Bos taurus VCP, Transitional endoplasmic reticulum ATPase

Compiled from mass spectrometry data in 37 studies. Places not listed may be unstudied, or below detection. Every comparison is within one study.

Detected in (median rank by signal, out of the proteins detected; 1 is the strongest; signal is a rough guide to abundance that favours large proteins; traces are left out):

8-12 cell embryo — rank 22 of 1600 (1 study)
4-6 cell embryo — rank 23 of 1600 (1 study)
embryo — rank 25 of 1700 (1 study)
MDBK cells — rank 39 of 3100 (1 study)
MDBK cells (Bos taurus with Caprine alphaherpesvirus 1) — rank 40 of 3100 (1 study)
arcuate nucleus — rank 52 of 4300 (1 study)
rumen epithelium — rank 46 of 3000 (1 study)
corpus luteum — rank 37 of 1700 (1 study)
anterior pituitary — rank 67 of 3800 (1 study)
granulosa cells — rank 74 of 4100 (1 study)
submandibular gland — rank 87 of 3100 (1 study)
testis — rank 110 of 4400 (1 study)
kidney — rank 130 of 5200 (1 study)
endometrial epithelial cells — rank 78 of 1700 (1 study)
blastocyst — rank 96 of 2200 (2 studies, 44 to 150)
cumulus cells — rank 98 of 2100 (1 study)
peripheral blood lymphocytes — rank 92 of 1900 (1 study)
oocytes — rank 60 of 700 (2 studies, 51 to 69)
cerebral cortex — rank 90 of 1200 (1 study)
skeletal muscle — rank 130 of 940 (1 study)
liver — rank 120 of 720 (1 study)
myoblasts — rank 360 of 4800 (1 study)
milk somatic cells — rank 210 of 1500 (1 study)
longissimus thoracis muscle — rank 170 of 600 (1 study)
sperm — rank 300 of 1700 (3 studies, 270 to 330)
vitreous humor — rank 750 of 1200 (1 study)

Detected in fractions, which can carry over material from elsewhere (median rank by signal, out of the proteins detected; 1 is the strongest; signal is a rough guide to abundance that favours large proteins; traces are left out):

BL20 cells, extracellular vesicles (Bos taurus with Theileria annulata) — rank 27 of 810 (1 study)
liver, membranes — rank 51 of 1000 (1 study)
lens cortex, soluble fraction — rank 83 of 710 (1 study)
ovarian medulla, decellularized extracellular matrix — rank 240 of 2200 (1 study)
lens cortex, insoluble fraction — rank 190 of 1200 (1 study)
uterine fluid, extracellular vesicles — rank 220 of 1600 (2 studies, 180 to 270)
oviduct, decellularized extracellular matrix — rank 320 of 2500 (1 study)
blood serum, filter-retained particles — rank 230 of 1100 (1 study)
endometrium, decellularized extracellular matrix — rank 340 of 1900 (1 study)
seminal plasma, extracellular vesicles — rank 360 of 1800 (1 study)
ovarian cortex, decellularized extracellular matrix — rank 430 of 1900 (1 study)
heart, mitochondria — rank 580 of 3500 (1 study)
rod outer segments, membranes — rank 550 of 2900 (1 study)

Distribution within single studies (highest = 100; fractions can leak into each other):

ovarian medulla decellularized extracellular matrix 100, oviduct decellularized extracellular matrix 79, endometrium decellularized extracellular matrix 60, ovarian cortex decellularized extracellular matrix 48

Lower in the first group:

heat inactivation after EV depletion vs no heat inactivation — small extracellular vesicles isolated by ultracentrifugation from foetal bovine serum — 4.1-fold (n=3)
heat inactivation after EV depletion vs heat inactivation before EV depletion — small extracellular vesicles isolated by ultracentrifugation from foetal bovine serum — 2.3-fold (n=3)

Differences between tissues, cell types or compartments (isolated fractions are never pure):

ovarian cortex vs ovarian medulla — Bos taurus decellularized extracellular matrix — 2.1-fold lower (n=10)